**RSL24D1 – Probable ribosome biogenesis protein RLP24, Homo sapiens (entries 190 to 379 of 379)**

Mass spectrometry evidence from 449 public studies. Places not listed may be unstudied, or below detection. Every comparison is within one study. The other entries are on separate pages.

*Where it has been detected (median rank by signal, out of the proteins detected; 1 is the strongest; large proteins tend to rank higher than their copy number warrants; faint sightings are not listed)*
- SW1463 cells [#4700 of 8600 (1 study)]
- pericytes (Homo sapiens with Severe acute respiratory syndrome coronavirus 2) [#4100 of 6500 (1 study)]
- jejunal enteroids [#4100 of 6700 (1 study)]
- BT-20 cells [#4500 of 8100 (1 study)]
- OPM-2 cells [#4600 of 8100 (1 study)]
- SNU-423 cells [#4100 of 6600 (1 study)]
- mobilized peripheral blood CD34+ cells [#4600 of 8300 (1 study)]
- Calu-3 cells (Homo sapiens with Severe acute respiratory syndrome coronavirus 2) [#4400 of 7400 (3 studies, 3000 to 4500)]
- BT-549 cells [#4000 of 6100 (2 studies, 2900 to 5000)]
- peripheral blood mononuclear cells [#3900 of 5900 (1 study)]
- cholangiocytes [#4400 of 7500 (1 study)]
- A549-hACE2 cells (Homo sapiens with Severe acute respiratory syndrome coronavirus 2) [#4200 of 6700 (1 study)]
- umbilical vein endothelial cells [#4100 of 6300 (2 studies, 3500 to 4600)]
- pericytes [#4200 of 6500 (1 study)]
- PC-3 cells [#4500 of 7600 (3 studies, 3400 to 4800)]
- kidney endothelial cells [#4800 of 8500 (1 study)]
- kidney [#4200 of 6400 (1 study)]
- HPAC cells [#4100 of 6100 (1 study)]
- lymphoma cell lines [#5000 of 9100 (1 study)]
- MDA-MB-468 cells [#4300 of 6700 (3 studies, 3900 to 4900)]
- A549-hACE2 cells [#4300 of 6700 (1 study)]
- iPSC-derived cardiomyocytes [#4200 of 6400 (4 studies, 2100 to 5100)]
- leukemic stem/progenitor cells [#4700 of 7800 (1 study)]
- KBM-7 cells [#4600 of 7500 (1 study)]
- metastatic pancreatic ductal adenocarcinoma tumor [#4500 of 7000 (1 study)]
- GP2d cells [#4400 of 6700 (1 study)]
- Hep3B2.1-7 cells [#4300 of 6600 (1 study)]
- endothelial colony forming cells [#4900 of 8300 (1 study)]
- fibroblasts (Homo sapiens with human cytomegalovirus) [#4400 of 6600 (1 study)]
- lung endothelial cells [#5000 of 8500 (1 study)]
- Huh7 cells (Homo sapiens with MERS coronavirus) [#4500 of 6900 (1 study)]
- kidney cortex [#4300 of 6200 (1 study)]
- MOLT-4 cells [#4300 of 6100 (1 study)]
- A673 cells [#4300 of 6300 (1 study)]
- choroid plexus organoids [#4400 of 6300 (1 study)]
- iPSC-derived neuronal cells [#4800 of 7600 (1 study)]
- EBC-1 cells [#4700 of 7100 (1 study)]
- GAMG cells [#4800 of 7400 (1 study)]
- HFFF-TERT fibroblasts (Homo sapiens with Human betaherpesvirus 5) [#4700 of 7000 (2 studies, 4200 to 5100)]
- aortic endothelial cells [#5200 of 8600 (1 study)]
- NCI-H929 cells [#5200 of 8500 (1 study)]
- LPS141 cells [#4600 of 6600 (1 study)]
- giant cell tumor of bone cells [#4700 of 7000 (1 study)]
- neural stem cells [#5200 of 8400 (2 studies, 4400 to 6000)]
- TEX cells [#4700 of 6800 (1 study)]
- NCI-H1568 cells [#4900 of 7200 (1 study)]
- liver endothelial cells [#5400 of 8400 (1 study)]
- iPSC-derived macrophages [#5600 of 9100 (1 study)]
- blood outgrowth endothelial cells [#5400 of 8300 (1 study)]
- cardiac endothelial cells [#5500 of 8400 (1 study)]
- iPSC-derived neural cells [#5500 of 8300 (1 study)]
- foreskin fibroblasts [#5700 of 8800 (1 study)]
- JJN-3 cells [#5600 of 8400 (1 study)]
- induced neurons [#5300 of 7600 (1 study)]
- OCI-Ly1 cells [#5500 of 7900 (1 study)]

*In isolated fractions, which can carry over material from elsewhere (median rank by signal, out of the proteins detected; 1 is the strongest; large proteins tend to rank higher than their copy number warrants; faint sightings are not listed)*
- HCT116 cells, nucleoli [#93 of 970 (1 study)]
- H1299 cells, nuclear inclusions [#210 of 3300 (1 study)]
- MDA-MB-231 cells, nucleus [#600 of 4600 (1 study)]
- U2OS cells, nucleus [#400 of 1600 (1 study)]
- HEK293 cells, chromatin [#690 of 4500 (1 study)]
- U2OS cells, chromatin [#590 of 3100 (1 study)]
- naive pluripotent stem cells, chromatin [#900 of 5600 (1 study)]
- foreskin fibroblasts, nucleus [#880 of 4500 (1 study)]
- HCT116 cells, nucleus [#680 of 2700 (1 study)]
- NCI-H358 tumoroids, extracellular matrix extract [#690 of 2500 (1 study)]
- HEK293F cells, nucleus [#1000 of 5100 (1 study)]
- U2OS cells, microtubule-enriched residue [#840 of 2800 (1 study)]
- Huh7 cells, nucleus [#1200 of 4200 (1 study)]
- iPSC-derived cardiac fibroblast matrix, decellularized extracellular matrix [#1500 of 5700 (1 study)]
- IMR-90 cells, insoluble fraction [#1800 of 7300 (1 study)]
- engineered vascular tissue, ECM-enriched extract (guanidine) [#1900 of 7800 (1 study)]

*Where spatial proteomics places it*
- nucleus [NCI-H1568 cells, NCI-H1975 cells, NCI-H2009 cells, NCI-H727 cells, Flp-In 293 cells, HEK293 cells, iNeurons]
- nucleus, including nucleolus [HCC827 cells, MCF7 cells, NCI-H322 cells, U251 cells]

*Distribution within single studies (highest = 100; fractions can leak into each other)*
- embryonic stem cells 100, foreskin fibroblasts 53, embryoid bodies 49
- G-361 cells 100, A375 cells 97, SK-MEL-3 cells 85, RPMI-7951 cells 64, down to SH-4 cells 49
- HCT116 cells 100, HEK293T cells 64, U2OS cells 52, RPE1 cells 48
- HLE cells 100, HepG2 cells 80, HuH-1 cells 78, PLC/PRF/5 cells 71, down to SNU-182 cells 22
- SK-MEL-147 cells 100, BLM cells 88, SK-MEL-2 cells 74, NCI-H2030 cells 73, down to MCF7 cells 41
- GIN28 cells 100, astrocytes 72, GIN8 cells 69, GIN31 cells 40
- fractions of neural stem cells: nucleus 100, whole 25, cytosol 21
- K562 cells 100, MOLM-16 cells 56, NOMO-1 cells 38

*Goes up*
- CR-1-31-B (10 nM, 36 h) vs DMSO — human A375 melanoma cells — 1.7x (n=4)
- CR-1-31-B (10 nM, 36 h) vs DMSO — BRAF-inhibitor-resistant human A375R melanoma cells selected with PLX4032 — 1.6x (n=4)
- NS1 G184R vs NS1 G184 virus (S103/I106 background) — human A549 cells — 1.9x (n=6)
- EBV infection (2 days) vs uninfected — primary B cells isolated from human peripheral blood and cultured — 2.4x (n=3)
- EBV infection (4 days) vs uninfected — primary B cells isolated from human peripheral blood and cultured — 2.1x (n=3)
- EBV infection (7 days) vs uninfected — primary B cells isolated from human peripheral blood and cultured — 2x (n=3)
- EBV infection (14 days) vs uninfected — primary B cells isolated from human peripheral blood and cultured — 1.8x (n=3)
- MRPS31 knockout vs wild type — human HEK293 cells — quantified only in mS31 knockout (n=4)
- cPDS vs untreated — human HEK293T cells — 1.5x (n=5)
- 25 µM mitragynine (24 h) vs DMSO vehicle — human HT-29 colorectal adenocarcinoma cells — 1.6x (n=5)
- 50 µM mitragynine (24 h) vs DMSO vehicle — human HT-29 colorectal adenocarcinoma cells — 2.8x (n=5)
- iPSC 201B7 vs parental dermal fibroblasts — human induced pluripotent stem cells 201B7 vs human dermal fibroblasts HDF1388 in culture — 3.9x (n=3)
- passage 0 vs day 17 of differentiation — human induced pluripotent stem cells differentiated into keratinocytes in culture — 1.7x (n=5)
- day 7 of differentiation vs day 0 iPSCs — human Ff-I01 iPSCs differentiated into hepatocyte-like cells in 2D culture — 1.6x (n=3)
- activation for 6 h vs unstimulated — human Jurkat T cells — 1.7x (n=3)
- stimulation (anti-CD3/CD28, IL-12, IL-18, 18 h) vs IL-2 only — IL-2 expanded human MAIT cells isolated from blood and cultured — 2.6x (n=4)
- tamoxifen-resistant (TAMR) vs parental, both serum-starved and unstimulated — human MCF7 breast cancer cells — 1.5x (n=3)
- wild-type CXCR4 overexpression vs control — human MDA-MB-231 breast cancer cells — 3.3x (n=3)
- JPH203 vs untreated — human MIA PaCa-2 pancreatic cancer cells — 1.3x (n=3)
- RMC-7977 (168 h) vs DMSO — human PANC-1 pancreatic cancer cells — 1.6x (n=3)
- 12 h after enzymatic dissociation vs undissociated monolayer — human induced pluripotent stem cell-derived retinal pigment epithelium monolayers — 1.6x (n=3)
- 48 h after enzymatic dissociation vs undissociated monolayer — human induced pluripotent stem cell-derived retinal pigment epithelium monolayers — 1.3x (n=3)
- 10 µM TBBPA vs DMSO (8 days) — in vitro differentiated human SGBS adipocytes — 1.9x (n=4)
- 500 nM decitabine vs untreated — human SKOV3-IP1 ovarian cancer cells — 2x (n=3)
- H2O2 (60 min) vs untreated — chromatin fraction of human U2OS cells — 1.8x (n=4)
- 1 mM glyoxal (48 h) vs untreated — primary human umbilical vein endothelial cells (HUVEC) — 1.7x (n=4)
- TBXT-inhibiting DARPin D4 vs control DARPin E3_5, both with non-targeting sgRNA — human UM-Chor1 chordoma cells expressing Cas9 — 2x (n=3)
- TBXT-inhibiting DARPin D4 vs control DARPin E3_5, both with IGFBP3 knockout — human UM-Chor1 chordoma cells expressing Cas9 — 1.9x (n=3)

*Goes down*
- BRAF-inhibitor-resistant A375R vs parental A375, both DMSO-treated — BRAF-inhibitor-resistant human A375R melanoma cells selected with PLX4032 vs human A375 melanoma cells — 1.6x (n=4)
- STM METTL3 inhibitor vs DMSO — cultured human cells — 1.5x (n=4)
- LIN28B siRNA vs non-targeting control siRNA — human Daoy medulloblastoma cells — 1.6x (n=3)
- 14 days of differentiation (PBS) vs undifferentiated — human neural stem cells differentiated in culture for 14 days vs human neural stem cells in culture — 2.6x (n=3)
- embryoid body differentiation vs undifferentiated stem cells — embryoid bodies differentiated from human H9 embryonic stem cells vs human H9 embryonic stem cells — 1.6x (n=3)
- embryoid body differentiation vs undifferentiated stem cells — embryoid bodies differentiated from human HS980 embryonic stem cells vs human HS980 embryonic stem cells — 2x (n=3)
- doxycycline-induced EWSR1-FLI1 knockdown vs untreated — human EW-7 Ewing sarcoma cells with doxycycline-inducible EWSR1-FLI1 shRNA — 1.5x (n=3)
- 5 µM FRB44 vs untreated — patient-derived GNS166 glioma stem cells cultured as adherent neural stem cell cultures — 1.5x (n=4)
- gefitinib-resistant HCC827/GR vs parental HCC827 — human HCC827 lung adenocarcinoma cells — 1.7x (n=3)
- COX6B1 knockout vs wild type — human HEK293 cells — 1.5x (n=3)
- chronic heat stress 39 °C for 4 days vs 37 °C, wild type — human HEK293T cells — 2.2x (n=3)
- chronic heat stress 39 °C for 4 days vs 37 °C, Hsp90α knockout — human HEK293T cells — 2.2x (n=3)
- chronic heat stress 39 °C for 1 day vs 37 °C, Hsp90β knockout — human HEK293T cells — 1.7x (n=3)
- chronic heat stress 39 °C for 4 days vs 37 °C, Hsp90β knockout — human HEK293T cells — 2.3x (n=3)
- 14 days on 3D PDMS scaffolds vs day 0 — CD34-positive hematopoietic stem cells from mobilized peripheral blood of healthy donors, expanded in vitro — 2x (n=4)
- Torin2 (24 h) vs DMSO — human HMC3 microglial cells — 1.6x (n=3)
- SARS-CoV infection (48 h) vs mock — human Huh7 hepatoma cells — 1.4x (n=3)
- day 7 vs day 0 of differentiation — human imBMEP-A immortalized bone marrow erythroid progenitor cells — 2.4x (n=8)
- induced hepatocytes vs iPSCs, both control — induced hepatocytes differentiated from human iPSCs in culture vs human induced pluripotent stem cells — 2.7x (n=5)
- Ngn2-induced neurons (18 days) vs hiPSCs — human hiPSC-derived Ngn2-induced neurons vs human hiPSCs — quantified only in hiPSC (n=2)
- day 1 vs day 0 of neuronal differentiation — H9 human embryonic stem cells differentiating into induced neurons by NGN2 induction — 1.7x (n=2)
- day 2 vs day 0 of neuronal differentiation — H9 human embryonic stem cells differentiating into induced neurons by NGN2 induction — 2.6x (n=2)
- day 4 vs day 0 of neuronal differentiation — H9 human embryonic stem cells differentiating into induced neurons by NGN2 induction — 3x (n=2)
- day 6 vs day 0 of neuronal differentiation — H9 human embryonic stem cells differentiating into induced neurons by NGN2 induction — 3.2x (n=2); this study has 3 more such comparisons
- day 7 of neuronal induction vs undifferentiated iPSCs — human iPSC-derived cells carrying doxycycline-inducible NGN2, cultured feeder-free — 3.2x (n=3)
- day 14 of neuronal induction vs undifferentiated iPSCs — human iPSC-derived cells carrying doxycycline-inducible NGN2, cultured feeder-free — 3.3x (n=3)
- day 17 of differentiation vs day 0 — human induced pluripotent stem cells differentiated into keratinocytes in culture — 3.8x (n=5)
- day 14 of neuronal differentiation vs undifferentiated iPSCs — human KOLF2.1J iPSCs differentiated into neurons in culture — 2.4x (n=5)
- day 3 vs day 0 of doxycycline-induced NGN3 differentiation — human NGN3-inducible iPSC-derived neurons (NGN3m line) differentiated in culture — 2.2x (n=3)
- H1N1 (MOI 5, 48 h) vs mock infection — human iPSC-derived (KOLF2.1J) neurons differentiated for 21 days — 1.6x (n=3)
- HSV-1 (MOI 0.1, 5 days) vs mock infection — human iPSC-derived (KOLF2.1J) neurons differentiated for 21 days — quantified only in mock 5 d (n=3)
- HSV-1 (MOI 1, 5 days) vs mock infection — human iPSC-derived (KOLF2.1J) neurons differentiated for 21 days — quantified only in mock 5 d (n=3)
- day 15 of differentiation vs day 0, wild type — human LUHMES cells differentiated towards neurons in culture — 5x (n=3)
- TGF-β1 (10 days) vs untreated — human MCF10A cells — 1.5x (n=2)
- palbociclib (7 days) vs DMSO, in serum-containing medium — human MDA-MB-231 breast cancer cells — 1.5x (n=2)
- palbociclib (7 days) vs DMSO, serum-free medium for the last 24 h — human MDA-MB-231 breast cancer cells — 1.5x (n=3)
- actinomycin D (18 h) vs untreated — human MDA-MB-231 breast cancer cells — quantified only in untreated (n=5)
- ONECUT2 induction with doxycycline vs uninduced — human NCI-H510 small cell lung cancer cells with doxycycline-inducible ONECUT2 — 1.7x (n=4)
- wheldone (1 µM, 24 h) vs DMSO — human OV231 ovarian cancer cells — 1.6x (n=3)
- 5 uM brequinar (24 h) vs DMSO — human PaTu-8902 pancreatic cancer cells — 1.5x (n=3)
- 500 nM brequinar (7 days) vs DMSO — human PaTu-8902 pancreatic cancer cells — 1.5x (n=3)
- 5 uM brequinar (7 days) vs DMSO — human PaTu-8902 pancreatic cancer cells — 3.5x (n=3)
- PC3 prostate cancer cells vs benign RWPE-1 cells, both in MEM — human PC3 prostate cancer cells vs human RWPE-1 benign prostate epithelial cells — 1.7x (n=3)
- day 3 vs day 0 of neuronal induction, 2D culture — human ReNcell neural stem cells differentiated into neurons — 2x (n=2)
- day 8 vs day 0 of neuronal induction, 2D culture — human ReNcell neural stem cells differentiated into neurons — 2.6x (n=2)
- day 18 vs day 0 of neuronal induction, 2D culture — human ReNcell neural stem cells differentiated into neurons — 2x (n=2)
- differentiated vs undifferentiated, wild type — human SH-SY5Y neuroblastoma cells — 1.5x (n=3)
- FT671 vs DMSO, undifferentiated — human SH-SY5Y neuroblastoma cells — 1.9x (n=3)
- 4 days vs 0 min of differentiation — human pluripotent stem cells differentiating into cerebral organoids — 1.4x (n=4)
- 8 days vs 0 min of differentiation — human pluripotent stem cells differentiating into cerebral organoids — 1.7x (n=4)
- hypoxia vs normoxia, both at pH 6.4 — human SW1222 colorectal cancer cells — 1.7x (n=3)
- PMA-differentiated M0 macrophages vs undifferentiated THP-1 monocytes — PMA-differentiated human THP-1 macrophages vs human THP-1 cells — 1.5x (n=3)
- DON vs untreated — human U1 promonocytic cells latently infected with HIV-1 — 1.4x (n=3)
- DON plus prostratin vs untreated — human U1 promonocytic cells latently infected with HIV-1 — 1.5x (n=3)
- DON vs untreated — human U937 promonocytic cells — 1.4x (n=3)
- DON plus prostratin vs untreated — human U937 promonocytic cells — 1.9x (n=3)

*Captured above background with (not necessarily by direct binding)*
- anti-IGF2BP3 pull-down vs control IgG, DMSO vehicle — anti-IGF2BP3 or control IgG immunoprecipitates from human HCT116 cells — quantified only in IGF2BP3 DMSO (n=3)
- anti-IGF2BP3 pull-down vs control IgG, tunicamycin — anti-IGF2BP3 or control IgG immunoprecipitates from human HCT116 cells — quantified only in IGF2BP3 tunicamycin (n=3)
- anti-IGF2BP3 pull-down with RNase wash vs control IgG, DMSO vehicle — anti-IGF2BP3 or control IgG immunoprecipitates from human HCT116 cells — quantified only in IGF2BP3 DMSO RNase (n=3)
- SPATA5-GFP pull-down vs untagged control — anti-GFP pull-downs from human HCT116 cells — 2.4x (n=3)
- GTPBP4-GFP pull-down vs untagged control — GFP-trap pull-downs from human HCT116 cells — 4.6x (n=3)
- ZCCHC4-GFP pull-down vs GFP alone — anti-GFP pull-downs from human HEK293 cells expressing ZCCHC4-GFP vs anti-GFP pull-downs from human HEK293 cells expressing GFP — quantified only in ZCCHC4-GFP (n=6)
- One-STrEP-LGP2 pull-down vs One-STrEP-Cherry pull-down — Strep-tag pull-downs from human HEK293 cells — quantified only in LGP2 bait (n=3)
- wild-type iRhom2-3xHA pull-down vs GFP control — anti-HA immunoprecipitates from human HEK293 cells stably expressing GFP or HA-tagged mouse iRhom2 — 2.1x (n=3)
- wild-type HA-N-MYC pull-down vs control pull-down — anti-HA pull-downs from human HEK293 cells — 3.3x (n=2)
- P44L HA-N-MYC pull-down vs control pull-down — anti-HA pull-downs from human HEK293 cells — 3.4x (n=2)
- anti-CCT3 IP vs mock IgG IP, nuclear fraction — pull-downs from the nuclear fraction of DSP-crosslinked human HEK293-F cells — quantified only in nucleus CCT3 (n=4)
- His6-Max pull-down vs His6-GFP control pull-down — His6-tagged bait pull-downs on m-IMAC columns from human MCF-7 cell lysate — 4.1x (n=3, technical repeats)

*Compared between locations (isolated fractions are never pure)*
- nucleus vs cytoplasm in mock-infected cells — Homo sapiens cultured cells — quantified only in mock nucleus (n=4)
- FOXJ1-positive vs FOXJ1-negative epithelium — laser-microdissected epithelial cells from human fallopian tube lesions and high-grade serous carcinoma — 1.6x lower (n=25)
- fibroblasts vs iPSCs — Homo sapiens — 2.7x lower (n=3)
- foreskin fibroblasts vs HS980 embryonic stem cells — Homo sapiens — 1.9x lower (n=3)
- nuclear vs cytoplasmic fraction, mock-infected — Homo sapiens foreskin fibroblasts — quantified only in Nucleus mock (n=3)
- nuclear fraction vs cytoplasmic fraction — Homo sapiens HEK293F cells — quantified only in nucleus input (n=4)
- hepatic stellate cells vs hepatocytes — Homo sapiens — 3.5x higher (n=3)
- HepG2 cells vs PH5CH hepatocytes — Homo sapiens — 1.5x higher (n=3)
- liver sinusoidal endothelial cells vs hepatocytes — Homo sapiens — 4.6x higher (n=3)
- nucleus vs whole cell input — human neural stem cells — 3.6x higher (n=4)
- nucleus vs cytosol — human neural stem cells — 4.6x higher (n=4)

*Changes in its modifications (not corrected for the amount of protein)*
- K141 acetylation (Q9UHA3): KANSL2 knockout vs wild type — human JJN3 multiple myeloma cells — 1.5x higher (n=4)